Col4a5 protein (Col4a5) in Mus musculus

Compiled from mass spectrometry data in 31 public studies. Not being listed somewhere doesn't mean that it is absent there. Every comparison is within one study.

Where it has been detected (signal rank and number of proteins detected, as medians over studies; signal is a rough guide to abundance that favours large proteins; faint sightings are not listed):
kidney glomerulus | #81 of 8800 (1 study)
tendon | #160 of 2300 (1 study)
thoracic aorta | #310 of 7900 (1 study)
glomeruli | #480 of 9700 (1 study)
mesangial cells | #630 of 3500 (1 study)
superior mesenteric artery | #540 of 2400 (1 study)
glomerular endothelial cells | #720 of 4000 (1 study)
glomerulus | #1100 of 5300 (2 studies, 560 to 1600)
kidney tubules | #1300 of 6100 (2 studies, 1100 to 1400)
podocytes | #1400 of 5500 (2 studies, 520 to 2200)
cortex | #2200 of 6700 (1 study)
aorta | #2000 of 4600 (2 studies, 850 to 3200)
lung | #3100 of 7000 (5 studies, 650 to 4000)
colon | #2800 of 4800 (1 study)
gonadal adipose tissue | #3400 of 6400 (1 study)
kidney | #3400 of 6100 (2 studies, 1900 to 5000)
lung fibroblasts | #3900 of 7100 (1 study)
stomach | #4300 of 7700 (3 studies, 4200 to 5000)
embryonic fibroblasts | #4600 of 7700 (2 studies, 4000 to 5200)
CD8+ T cells | #5300 of 7700 (1 study)
spinal cord macrophages | #5500 of 8400 (1 study)
IMG microglial cells | #5700 of 8300 (1 study)

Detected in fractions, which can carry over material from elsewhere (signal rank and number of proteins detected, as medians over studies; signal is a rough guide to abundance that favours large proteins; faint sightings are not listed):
prostate dorsolateral lobe, extracellular matrix | #240 of 1200 (1 study)
lung, nuclear extract | #1900 of 7400 (1 study)

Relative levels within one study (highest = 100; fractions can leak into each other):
lung 100, gonadal adipose tissue 55, subcutaneous white adipose tissue 52, stomach 45, down to heart 30

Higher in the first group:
activated vs naive, in primary B cells from mouse lymph nodes: 4× (n=3)

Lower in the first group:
day 3 vs day 0 of reprogramming, CYLD-deficient, in mouse embryonic fibroblasts and early iPSC colonies during reprogramming with Yamanaka factors: 3.7× (n=3)

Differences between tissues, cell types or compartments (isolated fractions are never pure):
brain capillary fraction vs whole brain lysate, in Mus musculus: 28× higher (n=4)
lung vs liver, ZT10, in Mus musculus nuclear extract: quantified only in Lung ZT10 (n=3)